Protein composition of apical mucus from human bronchial epithelial cultures grown at air-liquid interface (rows 1–282 of 3956)

Primary human bronchial epithelial cells were differentiated at an air-liquid interface, where they form a pseudostratified airway epithelium with ciliated, goblet, club and basal cells. Mucus secreted on the air-exposed surface was collected by washing with water at several weeks of culture, and the washes were pooled. Proteins were measured by multiplexed isobaric-tag mass spectrometry. The cultures came from different donors.

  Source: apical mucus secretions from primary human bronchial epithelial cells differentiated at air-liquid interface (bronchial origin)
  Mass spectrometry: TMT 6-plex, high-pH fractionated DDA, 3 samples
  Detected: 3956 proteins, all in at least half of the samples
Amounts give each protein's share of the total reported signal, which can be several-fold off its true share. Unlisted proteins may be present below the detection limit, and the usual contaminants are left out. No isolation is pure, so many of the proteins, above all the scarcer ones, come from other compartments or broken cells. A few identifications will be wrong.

1. Complement C3 (C3); 12%, annotated in: secreted and cell surface
2. Alpha-1-antichymotrypsin (SERPINA3); 4.1%, annotated in: secreted
3. BPI fold-containing family B member 1 (BPIFB1); 3.9%, annotated in: secreted
4. Neutrophil gelatinase-associated lipocalin (LCN2); 3.8%, annotated in: secreted and cytoplasmic granule lumen
5. Polymeric immunoglobulin receptor (PIGR); 3%, annotated in: cell membrane and secreted
6. Complement factor B (CFB); 2.1%, annotated in: secreted and cell surface
7. Actin, cytoplasmic 1 (ACTB); 1.9%, annotated in: cytoplasm and cytoskeleton
8. Ezrin (EZR); 1.5%, annotated in: apical cell membrane and cell projection
9. Gelsolin (GSN); 1.5%, annotated in: cytoplasm and cytoskeleton
10. Mucin-5B (MUC5B); 1.4%, annotated in: secreted
11. Keratin, type I cytoskeletal 19 (KRT19); 1.2%
12. Ceruloplasmin (CP); 0.92%, annotated in: secreted
13. Keratin, type II cytoskeletal 8 (KRT8); 0.9%, annotated in: cytoplasm and nucleus
14. Keratin, type II cytoskeletal 7 (KRT7); 0.86%, annotated in: cytoplasm
15. Fibronectin (FN1); 0.82%, annotated in: secreted and extracellular space
16. Radixin (RDX); 0.74%, annotated in: cell membrane and cytoplasm
17. Annexin A2 (ANXA2); 0.71%, annotated in: secreted and extracellular space
18. Glyceraldehyde-3-phosphate dehydrogenase (GAPDH); 0.6%, annotated in: cytoplasm and cytosol
19. Moesin (MSN); 0.58%, annotated in: cell membrane and cytoplasm
20. Retinoic acid receptor responder protein 1 (RARRES1); 0.54%, annotated in: membrane and secreted
21. Galectin-3-binding protein (LGALS3BP); 0.51%, annotated in: secreted and extracellular space
22. Annexin A1 (ANXA1); 0.5%, annotated in: nucleus and cytoplasm
23. Cathepsin D (CTSD); 0.47%, annotated in: lysosome and melanosome
24. Myosin-9 (MYH9); 0.43%, annotated in: cytoplasm and cytoskeleton
25. Pyruvate kinase PKM (PKM); 0.42%, annotated in: cytoplasm and nucleus
26. Alpha-actinin-4 (ACTN4); 0.42%, annotated in: nucleus and cytoplasm
27. Alpha-enolase (ENO1); 0.42%, annotated in: cytoplasm and cell membrane
28. Vimentin (VIM); 0.35%, annotated in: cytoplasm and cytoskeleton
29. Histone H2B type 1-K (H2BC12); 0.34%, annotated in: nucleus and chromosome
30. Heat shock cognate 71 kDa protein (HSPA8); 0.34%, annotated in: cytoplasm and melanosome
31. Fructose-bisphosphate aldolase A (ALDOA); 0.33%, annotated in: cytoplasm and myofibril
32. Phosphoglycerate kinase 1 (PGK1); 0.32%, annotated in: cytoplasm and cytosol
33. Tenascin (TNC); 0.31%, annotated in: secreted and extracellular space
34. Keratin, type I cytoskeletal 18 (KRT18); 0.31%, annotated in: nucleus and cytoplasm
35. Na(+)/H(+) exchange regulatory cofactor NHE-RF1 (NHERF1); 0.3%, annotated in: cytoplasm and apical cell membrane
36. Stomatin (STOM); 0.29%, annotated in: cell membrane and cytoplasm
37. Clusterin (CLU); 0.28%, annotated in: secreted and cytoplasm
38. Dipeptidyl peptidase 1 (CTSC); 0.27%, annotated in: lysosome
39. Laminin subunit alpha-3 (LAMA3); 0.27%, annotated in: secreted and extracellular space
40. Mucin-1 (MUC1); 0.27%, annotated in: apical cell membrane and secreted
41. Heat shock protein HSP 90-alpha (HSP90AA1); 0.26%, annotated in: nucleus and cytoplasm
42. Heat shock 70 kDa protein 1A (HSPA1A); 0.26%, annotated in: cytoplasm and nucleus
43. Plectin (PLEC); 0.26%, annotated in: cytoplasm and cytoskeleton
44. Filamin-B (FLNB); 0.26%, annotated in: cytoplasm and cell cortex
45. Pigment epithelium-derived factor (SERPINF1); 0.26%, annotated in: secreted and melanosome
46. Triosephosphate isomerase (TPI1); 0.26%, annotated in: cytoplasm
47. Mucin-16 (MUC16); 0.25%, annotated in: cell membrane and secreted
48. Protein S100-A8 (S100A8); 0.25%, annotated in: secreted and cytoplasm
49. Sulfhydryl oxidase 1 (QSOX1); 0.24%, annotated in: Golgi and secreted
50. Histone H2B (LOC107133263); 0.24%
51. Laminin subunit gamma-2 (LAMC2); 0.23%, annotated in: secreted and extracellular space
52. Basement membrane-specific heparan sulfate proteoglycan core protein (HSPG2); 0.23%, annotated in: secreted and extracellular space
53. Peptidyl-prolyl cis-trans isomerase A (PPIA); 0.21%, annotated in: cytoplasm and secreted
54. Endoplasmic reticulum chaperone BiP (HSPA5); 0.21%, annotated in: endoplasmic reticulum and melanosome
55. Elongation factor 1-alpha 2 (EEF1A2); 0.21%, annotated in: endoplasmic reticulum
56. Histone H2A type 1-B/E (H2AC4); 0.21%, annotated in: nucleus and chromosome
57. Sodium-dependent phosphate transport protein 2B (SLC34A2); 0.21%, annotated in: apical cell membrane
58. Heat shock protein HSP 90-beta (HSP90AB1); 0.21%, annotated in: cytoplasm and melanosome
59. Histone H2A/H2B/H3 domain-containing protein (E1B7N8); 0.2%
60. 14-3-3 protein sigma (SFN); 0.2%, annotated in: cytoplasm and nucleus
61. Histone H2B type 3-B (H2BC26); 0.2%, annotated in: nucleus and chromosome
62. Leukocyte elastase inhibitor (SERPINB1); 0.2%, annotated in: secreted and cytoplasm
63. Histone H3.1t (H3-4); 0.2%, annotated in: nucleus and chromosome
64. Tubulin alpha-1B chain (TUBA1B); 0.2%, annotated in: cytoplasm and cytoskeleton
65. Histone H3.3 (H3-3A); 0.2%, annotated in: nucleus and chromosome
66. Histone H3.1 (H3C1); 0.2%, annotated in: nucleus and chromosome
67. Mucin-5AC (MUC5AC); 0.2%, annotated in: secreted
68. Tubulin alpha-3C chain (TUBA3C); 0.19%, annotated in: cytoplasm and cytoskeleton
69. Alpha-actinin-1 (ACTN1); 0.19%, annotated in: cytoplasm and cytoskeleton
70. Histone H2A type 2-B (H2AC21); 0.18%, annotated in: nucleus and chromosome
71. L-lactate dehydrogenase A chain (LDHA); 0.18%, annotated in: cytoplasm
72. Protein S100-A9 (S100A9); 0.18%, annotated in: secreted and cytoplasm
73. Mucin-4 (MUC4); 0.18%, annotated in: cell membrane and secreted
74. Transforming growth factor-beta-induced protein ig-h3 (TGFBI); 0.18%, annotated in: secreted and extracellular space
75. 14-3-3 protein gamma (YWHAG); 0.17%, annotated in: cytoplasm and cytosol
76. Heat shock-related 70 kDa protein 2 (HSPA2); 0.17%, annotated in: cytoplasm and cytoskeleton
77. Tubulin alpha-4A chain (TUBA4A); 0.17%, annotated in: cytoplasm and cytoskeleton
78. Complement C4-B (C4B); 0.17%, annotated in: secreted and synapse
79. Complement C4-A (C4A); 0.17%, annotated in: secreted and synapse
80. Olfactomedin-4 (OLFM4); 0.17%, annotated in: secreted and extracellular space
81. L-lactate dehydrogenase B chain (LDHB); 0.17%, annotated in: cytoplasm and mitochondrion
82. Choline transporter-like protein 4 (SLC44A4); 0.17%, annotated in: membrane and apical cell membrane
83. Neuroblast differentiation-associated protein AHNAK (AHNAK); 0.16%, annotated in: nucleus
84. Tropomyosin alpha-4 chain (TPM4); 0.16%, annotated in: cytoplasm and cytoskeleton
85. Filamin-A (FLNA); 0.16%, annotated in: cytoplasm and cell cortex
86. Programmed cell death 6-interacting protein (PDCD6IP); 0.16%, annotated in: cytoplasm and cytosol
87. Glutathione S-transferase P (GSTP1); 0.15%, annotated in: cytoplasm and mitochondrion
88. 14-3-3 protein epsilon (YWHAE); 0.15%, annotated in: nucleus and cytoplasm
89. Laminin subunit beta-3 (LAMB3); 0.15%, annotated in: secreted and extracellular space
90. Aldehyde dehydrogenase 1A1 (ALDH1A1); 0.15%, annotated in: cytoplasm and cytosol
91. Transketolase (TKT); 0.15%
92. Myoferlin (MYOF); 0.14%, annotated in: cell membrane and nucleus
93. Intermembrane lipid transfer protein VPS13C (VPS13C); 0.14%, annotated in: mitochondrion and lipid droplet
94. Peroxiredoxin-1 (PRDX1); 0.14%, annotated in: cytoplasm and melanosome
95. Retinoic acid-induced protein 3 (GPRC5A); 0.14%, annotated in: cell membrane and cytoplasmic vesicle membrane
96. Glucose-6-phosphate isomerase (GPI); 0.14%, annotated in: cytoplasm and secreted
97. Elongation factor 2 (EEF2); 0.14%, annotated in: cytoplasm and nucleus
98. Histone H2AX (H2AX); 0.14%, annotated in: nucleus and chromosome
99. Chloride intracellular channel protein 1 (CLIC1); 0.13%, annotated in: nucleus and cytoplasm
100. Heat shock protein beta-1 (HSPB1); 0.13%, annotated in: cytoplasm and nucleus
101. Unconventional myosin-Ib (MYO1B); 0.13%
102. Histone H1.4 (H1-4); 0.13%, annotated in: nucleus and chromosome
103. 14-3-3 protein eta (YWHAH); 0.13%
104. Golgi membrane protein 1 (GOLM1); 0.13%, annotated in: Golgi
105. 14-3-3 protein theta (YWHAQ); 0.13%, annotated in: cytoplasm
106. Isocitrate dehydrogenase [NADP] cytoplasmic (IDH1); 0.13%, annotated in: cytoplasm and cytosol
107. 14-3-3 protein beta/alpha (YWHAB); 0.13%, annotated in: cytoplasm and melanosome
108. Beta-2-microglobulin (B2M); 0.13%, annotated in: secreted and cell surface
109. Tropomyosin 3 (A0A3Q1LFQ2); 0.12%
110. Potassium-transporting ATPase alpha chain 2 (ATP12A); 0.12%, annotated in: apical cell membrane
111. Protein disulfide-isomerase (P4HB); 0.12%, annotated in: endoplasmic reticulum and melanosome
112. Protein S100-A11 (S100A11); 0.12%, annotated in: cytoplasm and nucleus
113. Tubulin beta-4B chain (TUBB4B); 0.11%, annotated in: cytoplasm and cytoskeleton
114. EH domain-containing protein 4 (EHD4); 0.11%, annotated in: early endosome membrane and recycling endosome membrane
115. Endoplasmin (HSP90B1); 0.11%, annotated in: endoplasmic reticulum and sarcoplasmic reticulum lumen
116. VWFD domain-containing protein (A0A3Q1N072); 0.11%
117. 6-phosphogluconate dehydrogenase, decarboxylating (PGD); 0.11%, annotated in: cytoplasm
118. Agrin (AGRN); 0.11%, annotated in: secreted and extracellular space
119. Histone H1.2 (H1-2); 0.11%, annotated in: nucleus and chromosome
120. Protein S100-A2 (S100A2); 0.11%
121. Putative beta-actin-like protein 3 (POTEKP); 0.11%, annotated in: cytoplasm and cytoskeleton
122. Cofilin-1 (CFL1); 0.11%, annotated in: nucleus and cytoplasm
123. Tubulin beta chain (TUBB); 0.11%, annotated in: cytoplasm and cytoskeleton
124. Peptidyl-prolyl cis-trans isomerase B (PPIB); 0.11%, annotated in: virion and endoplasmic reticulum
125. Tropomyosin alpha-3 chain (TPM3); 0.11%, annotated in: cytoplasm and cytoskeleton
126. Vinculin (VCL); 0.11%, annotated in: cell membrane and cell junction
127. Ras GTPase-activating-like protein IQGAP1 (IQGAP1); 0.11%, annotated in: cell membrane and nucleus
128. Profilin-1 (PFN1); 0.1%, annotated in: cytoplasm and cytoskeleton
129. Calreticulin (CALR); 0.1%, annotated in: endoplasmic reticulum and cytoplasm
130. ADP/ATP translocase 2 (SLC25A5); 0.1%, annotated in: mitochondrion and membrane
131. Protein disulfide-isomerase A3 (PDIA3); 0.1%, annotated in: endoplasmic reticulum and melanosome
132. Desmoplakin (DSP); 0.1%, annotated in: cell junction and desmosome
133. Prominin-1 (PROM1); 0.1%, annotated in: apical cell membrane and cell projection
134. Plasminogen activator inhibitor 1 (SERPINE1); 0.1%, annotated in: secreted
135. Transitional endoplasmic reticulum ATPase (VCP); 0.1%, annotated in: cytoplasm and cytosol
136. Histone H1.5 (H1-5); 0.099%, annotated in: nucleus and chromosome
137. Fatty acid synthase (FASN); 0.098%, annotated in: cytoplasm and melanosome
138. Acid ceramidase (ASAH1); 0.098%, annotated in: lysosome and secreted
139. Periplakin (PPL); 0.098%, annotated in: cell junction and desmosome
140. Insulin-like growth factor-binding protein 7 (IGFBP7); 0.097%, annotated in: secreted
141. Histone H3-7 (H3-7); 0.097%, annotated in: nucleus and chromosome
142. Beta-hexosaminidase subunit beta (HEXB); 0.096%, annotated in: lysosome and cytoplasmic vesicle
143. Cytoplasmic dynein 1 heavy chain 1 (DYNC1H1); 0.095%, annotated in: cytoplasm and cytoskeleton
144. Aldo-keto reductase family 1 member C1 (AKR1C1); 0.095%, annotated in: cytoplasm and cytosol
145. BAR/IMD domain-containing adapter protein 2 (BAIAP2); 0.095%, annotated in: cytoplasm and membrane
146. Protein S100-A6 (S100A6); 0.094%, annotated in: nucleus and cytoplasm
147. Aminopeptidase N (ANPEP); 0.094%, annotated in: cell membrane
148. Myosin-14 (MYH14); 0.093%
149. Stromelysin-2 (MMP10); 0.093%, annotated in: secreted and extracellular space
150. Protein-glutamine gamma-glutamyltransferase 2 (TGM2); 0.091%, annotated in: cytoplasm and cytosol
151. Tubulin beta-2A chain (TUBB2A); 0.09%, annotated in: cytoplasm and cytoskeleton
152. ADP/ATP translocase 3 (SLC25A6); 0.089%, annotated in: mitochondrion and membrane
153. Fructose-bisphosphate aldolase C (ALDOC); 0.089%
154. Complement factor H (CFH); 0.089%, annotated in: secreted
155. Spectrin alpha chain, non-erythrocytic 1 (SPTAN1); 0.089%, annotated in: cytoplasm and cytoskeleton
156. ATP synthase F(1) complex subunit alpha, mitochondrial (ATP5F1A); 0.087%, annotated in: mitochondrion and cell membrane
157. Cathepsin B (CTSB); 0.087%, annotated in: lysosome and melanosome
158. Annexin A5 (ANXA5); 0.087%
159. Thrombospondin-1 (THBS1); 0.086%, annotated in: secreted and cell surface
160. Tropomyosin alpha-1 chain (TPM1); 0.086%, annotated in: cytoplasm and cytoskeleton
161. Nucleoside diphosphate kinase B (NME2); 0.086%, annotated in: cytoplasm and cell projection
162. Peroxidasin homolog (PXDN); 0.086%, annotated in: secreted and extracellular space
163. Spectrin beta chain, non-erythrocytic 1 (SPTBN1); 0.084%, annotated in: cytoplasm and cytoskeleton
164. WD repeat-containing protein 1 (WDR1); 0.084%, annotated in: cytoplasm and cytoskeleton
165. Aldo-keto reductase family 1 member C3 (AKR1C3); 0.084%, annotated in: cytoplasm
166. Rab GDP dissociation inhibitor beta (GDI2); 0.084%, annotated in: cytoplasm and membrane
167. Plastin-3 (PLS3); 0.083%, annotated in: cytoplasm
168. Tubulin beta-3 chain (TUBB3); 0.081%, annotated in: cytoplasm and cytoskeleton
169. ADP/ATP translocase 1 (SLC25A4); 0.081%, annotated in: mitochondrion and membrane
170. Myosin-10 (MYH10); 0.08%, annotated in: cell projection and lamellipodium
171. Protein S100-P (S100P); 0.079%, annotated in: nucleus and cytoplasm
172. Superoxide dismutase [Mn], mitochondrial (SOD2); 0.079%, annotated in: mitochondrion
173. Cystatin-B (CSTB); 0.079%, annotated in: cytoplasm and nucleus
174. Histone H1.3 (H1-3); 0.078%, annotated in: nucleus and chromosome
175. Prelamin-A/C (LMNA); 0.077%, annotated in: nucleus and nucleoplasm
176. Adenylyl cyclase-associated protein 1 (CAP1); 0.077%, annotated in: cell membrane
177. Sodium/potassium-transporting ATPase subunit alpha-1 (ATP1A1); 0.076%, annotated in: cell membrane and basolateral cell membrane
178. 60 kDa heat shock protein, mitochondrial (HSPD1); 0.076%, annotated in: mitochondrion
179. Matrix metalloproteinase-9 (MMP9); 0.076%, annotated in: secreted and extracellular space
180. Epidermal growth factor receptor kinase substrate 8-like protein 2 (EPS8L2); 0.075%, annotated in: cytoplasm and cell projection
181. Non-selective voltage-gated ion channel VDAC1 (VDAC1); 0.075%, annotated in: mitochondrion and cell membrane
182. Aldo-keto reductase family 1 member C2 (AKR1C2); 0.074%, annotated in: cytoplasm and cytosol
183. Superoxide dismutase [Cu-Zn] (SOD1); 0.074%, annotated in: cytoplasm and nucleus
184. Thioredoxin (TXN); 0.074%, annotated in: nucleus and cytoplasm
185. Nucleolin (NCL); 0.074%, annotated in: nucleus and nucleolus
186. Puromycin-sensitive aminopeptidase (NPEPPS); 0.074%, annotated in: cytoplasm and cytosol
187. Transaldolase (TALDO1); 0.073%, annotated in: nucleus and cytoplasm
188. Ubiquitin-like modifier-activating enzyme 1 (UBA1); 0.073%, annotated in: cytoplasm and mitochondrion
189. Insulin-like growth factor-binding protein 3 (IGFBP3); 0.072%, annotated in: secreted and nucleus
190. Galectin-3 (LGALS3); 0.071%, annotated in: cytoplasm and nucleus
191. Non-selective voltage-gated ion channel VDAC2 (VDAC2); 0.069%, annotated in: mitochondrion and membrane
192. Phosphopentomutase (PGM2); 0.068%, annotated in: cytoplasm and cytosol
193. Cystatin-C (CST3); 0.068%, annotated in: secreted
194. Unconventional myosin-Id (MYO1D); 0.067%, annotated in: cytoplasm and perikaryon
195. Argininosuccinate synthase (ASS1); 0.066%, annotated in: cytoplasm and cytosol
196. IgGFc-binding protein (FCGBP); 0.065%, annotated in: secreted
197. Nucleobindin-1 (NUCB1); 0.064%, annotated in: Golgi and cytoplasm
198. Annexin A4 (ANXA4); 0.064%, annotated in: zymogen granule membrane
199. Destrin (DSTN); 0.064%
200. Rootletin (CROCC); 0.063%, annotated in: cytoplasm and cytoskeleton
201. Tubulin polymerization-promoting protein family member 3 (TPPP3); 0.063%, annotated in: cytoplasm and cytoskeleton
202. Epidermal growth factor receptor kinase substrate 8-like protein 1 (EPS8L1); 0.063%, annotated in: cytoplasm
203. Phosphoglycerate mutase 1 (PGAM1); 0.062%
204. Phosphoglycerate kinase 2 (PGK2); 0.062%, annotated in: cytoplasm
205. Retinaldehyde dehydrogenase 3 (ALDH1A3); 0.062%, annotated in: cytoplasm
206. Solute carrier family 15 member 2 (SLC15A2); 0.062%, annotated in: apical cell membrane and cytoplasmic vesicle
207. Calcium and integrin-binding protein 1 (CIB1); 0.062%, annotated in: membrane and cell membrane
208. Tubulin beta-6 chain (TUBB6); 0.061%, annotated in: cytoplasm and cytoskeleton
209. Annexin A3 (ANXA3); 0.061%
210. Peroxiredoxin-5, mitochondrial (PRDX5); 0.061%, annotated in: mitochondrion and cytoplasm
211. Ras-related protein Rab-10 (RAB10); 0.061%, annotated in: cytoplasmic vesicle membrane and Golgi
212. Intercellular adhesion molecule 1 (ICAM1); 0.06%, annotated in: membrane
213. Parkinson disease protein 7 (PARK7); 0.06%, annotated in: cell membrane and cytoplasm
214. Sodium- and chloride-dependent neutral and basic amino acid transporter B(0+) (SLC6A14); 0.06%, annotated in: membrane and apical cell membrane
215. Plastin-1 (PLS1); 0.06%, annotated in: cytoplasm and cell projection
216. CD166 antigen (ALCAM); 0.06%, annotated in: cell membrane and cell projection
217. UTP--glucose-1-phosphate uridylyltransferase (UGP2); 0.06%, annotated in: cytoplasm
218. Malate dehydrogenase, cytoplasmic (MDH1); 0.06%, annotated in: cytoplasm and cytosol
219. Peroxiredoxin-2 (PRDX2); 0.059%, annotated in: cytoplasm
220. Envoplakin (EVPL); 0.059%, annotated in: cell junction and desmosome
221. Methanethiol oxidase (SELENBP1); 0.059%, annotated in: nucleus and cytoplasm
222. EH domain-containing protein 1 (EHD1); 0.059%, annotated in: recycling endosome membrane and early endosome membrane
223. Protein FAM3C (FAM3C); 0.059%, annotated in: secreted and cytoplasmic vesicle
224. Aspartate aminotransferase, mitochondrial (GOT2); 0.058%, annotated in: mitochondrion and cell membrane
225. Kunitz-type protease inhibitor 1 (SPINT1); 0.058%, annotated in: secreted and cytoplasm
226. Attractin (ATRN); 0.057%, annotated in: cell membrane and secreted
227. Serpin B6 (SERPINB6); 0.057%, annotated in: cytoplasm
228. Aldehyde dehydrogenase, dimeric NADP-preferring (ALDH3A1); 0.056%, annotated in: cytoplasm
229. Putative heat shock protein HSP 90-beta 2 (HSP90AB2P); 0.056%, annotated in: cytoplasm
230. Cell adhesion molecule CEACAM6 (CEACAM6); 0.055%, annotated in: cell membrane and apical cell membrane
231. Transmembrane channel-like protein 5 (TMC5); 0.055%, annotated in: membrane
232. Sodium/potassium-transporting ATPase subunit beta-1 (ATP1B1); 0.055%, annotated in: cell membrane and apical cell membrane
233. BPI fold-containing family A member 1 (BPIFA1); 0.054%, annotated in: secreted
234. Polyunsaturated fatty acid lipoxygenase ALOX15 (ALOX15); 0.054%, annotated in: cytoplasm and cytosol
235. Vitelline membrane outer layer protein 1 homolog (VMO1); 0.054%, annotated in: secreted
236. Guanine nucleotide-binding protein G(i) subunit alpha-2 (GNAI2); 0.054%, annotated in: cytoplasm and cytoskeleton
237. Amyloid-beta precursor protein (APP); 0.053%, annotated in: cell membrane and membrane
238. Lysosomal alpha-glucosidase (GAA); 0.053%, annotated in: lysosome
239. Alpha-N-acetylgalactosaminide alpha-2,6-sialyltransferase 1 (ST6GALNAC1); 0.053%, annotated in: Golgi
240. Junction plakoglobin (JUP); 0.053%, annotated in: cell junction and adherens junction
241. Glycogen phosphorylase, liver form (PYGL); 0.053%, annotated in: cytoplasm and cytosol
242. Heat shock 70 kDa protein 4 (HSPA4); 0.052%, annotated in: cytoplasm
243. Prosaposin (PSAP); 0.052%, annotated in: lysosome and secreted
244. Guanine nucleotide-binding protein G(i) subunit alpha-1 (GNAI1); 0.052%, annotated in: nucleus and cytoplasm
245. Protein disulfide-isomerase A4 (PDIA4); 0.052%, annotated in: endoplasmic reticulum and melanosome
246. Calsyntenin-1 (CLSTN1); 0.052%, annotated in: postsynaptic cell membrane and endoplasmic reticulum
247. Brain acid soluble protein 1 (BASP1); 0.052%, annotated in: cell membrane and cell projection
248. STE20-like serine/threonine-protein kinase (SLK); 0.051%, annotated in: cytoplasm
249. Talin-1 (TLN1); 0.051%, annotated in: cell projection and ruffle membrane
250. Beta-hexosaminidase subunit alpha (HEXA); 0.05%, annotated in: lysosome
251. Leucine-rich alpha-2-glycoprotein (LRG1); 0.049%, annotated in: secreted
252. Tissue alpha-L-fucosidase (FUCA1); 0.049%, annotated in: lysosome
253. Guanine nucleotide-binding protein G(i) subunit alpha-3 (GNAI3); 0.049%, annotated in: cytoplasm and cell membrane
254. CD59 glycoprotein (CD59); 0.049%, annotated in: cell membrane and secreted
255. Cartilage intermediate layer protein 1 (CILP); 0.048%, annotated in: secreted and extracellular space
256. Major vault protein (MVP); 0.048%, annotated in: cytoplasm and nucleus
257. Leukotriene A-4 hydrolase (LTA4H); 0.048%, annotated in: cytoplasm
258. Nucleoside diphosphate kinase A (NME1); 0.048%, annotated in: cytoplasm and nucleus
259. Rab GDP dissociation inhibitor alpha (GDI1); 0.048%, annotated in: cytoplasm and Golgi
260. Protein kinase C and casein kinase substrate in neurons protein 2 (PACSIN2); 0.048%, annotated in: cytoplasm and cytoskeleton
261. Ras-related C3 botulinum toxin substrate 2 (RAC2); 0.048%, annotated in: cytoplasm
262. F-actin-capping protein subunit beta (CAPZB); 0.048%, annotated in: cytoplasm and cytoskeleton
263. Lysosomal alpha-mannosidase (MAN2B1); 0.047%, annotated in: lysosome
264. Epidermal growth factor receptor kinase substrate 8 (EPS8); 0.047%, annotated in: cytoplasm and cell cortex
265. Hexokinase-1 (HK1); 0.047%, annotated in: mitochondrion and cytoplasm
266. Serpin B5 (SERPINB5); 0.047%, annotated in: secreted and extracellular space
267. Stress-70 protein, mitochondrial (HSPA9); 0.046%, annotated in: mitochondrion and nucleus
268. Peroxiredoxin-4 (PRDX4); 0.046%, annotated in: cytoplasm and endoplasmic reticulum
269. Ribosome-binding protein 1 (RRBP1); 0.046%, annotated in: endoplasmic reticulum
270. Cytosolic non-specific dipeptidase (CNDP2); 0.046%, annotated in: cytoplasm
271. BAR/IMD domain-containing adapter protein 2-like 1 (BAIAP2L1); 0.045%, annotated in: cytoplasm and cytoskeleton
272. Elongation factor 1-gamma (EEF1G); 0.045%
273. Beta-1,4-galactosyltransferase 1 (B4GALT1); 0.045%, annotated in: Golgi and cell membrane
274. Eukaryotic initiation factor 4A-I (EIF4A1); 0.045%, annotated in: cytoplasm and perinuclear region
275. NPC intracellular cholesterol transporter 2 (NPC2); 0.045%, annotated in: secreted and endoplasmic reticulum
276. Trifunctional enzyme subunit alpha, mitochondrial (HADHA); 0.045%, annotated in: mitochondrion
277. Transgelin-2 (TAGLN2); 0.044%
278. Dipeptidyl peptidase 3 (DPP3); 0.044%, annotated in: cytoplasm and cytosol
279. Malate dehydrogenase, mitochondrial (MDH2); 0.044%, annotated in: mitochondrion
280. Tyrosine-protein kinase Lyn (LYN); 0.043%, annotated in: cell membrane and nucleus
281. Serine/threonine-protein kinase 24 (STK24); 0.043%, annotated in: cytoplasm and nucleus
282. Voltage-gated chloride channel TMC4 (TMC4); 0.042%, annotated in: membrane

The top of the list is dominated by secreted innate-defence proteins: complement C3 and factor B, alpha-1-antichymotrypsin, lipocalin-2 (NGAL), BPIFB1 and the polymeric immunoglobulin receptor, which transports IgA. The gel-forming mucin MUC5B and the tethered mucins MUC1 and MUC16 are also prominent. Keratins 7, 8 and 19, ezrin, moesin and glycolytic enzymes also rank high, so the apical washes carry material from shed or damaged cells as well as true secretions.